IGSF11 (Immunoglobulin superfamily member 11), Homo sapiens [Q5DX21]

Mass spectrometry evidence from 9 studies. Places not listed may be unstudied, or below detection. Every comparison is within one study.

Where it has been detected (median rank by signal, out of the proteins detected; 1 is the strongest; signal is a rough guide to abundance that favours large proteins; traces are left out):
urine	#870 of 2400 (2 studies, 690 to 1000)
NT2-D1 cells	#2800 of 4800 (1 study)
substantia nigra	#3000 of 5200 (1 study)
D283 Med cells	#5000 of 9600 (1 study)

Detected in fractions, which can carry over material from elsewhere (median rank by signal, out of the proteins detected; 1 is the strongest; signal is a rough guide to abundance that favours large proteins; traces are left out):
brain white matter, myelin	#1100 of 4600 (1 study)

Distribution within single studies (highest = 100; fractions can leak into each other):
HAL-01 cells 100, KARPAS-45 cells 27, Kasumi-9 cells 21, TMD5 cells 20, down to COG-LL-332h cells 16

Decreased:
doxycycline-induced CTTN knockdown vs uninduced, in Mel-167 circulating melanoma tumor cell line with doxycycline-inducible CTTN shRNA: 2-fold (n=3)
doxycycline-induced CDS2 knockout vs DMSO vehicle, in human OMM2.5 uveal melanoma cells expressing Cas9 with a doxycycline-inducible CDS2 sgRNA: 1.6-fold (n=3)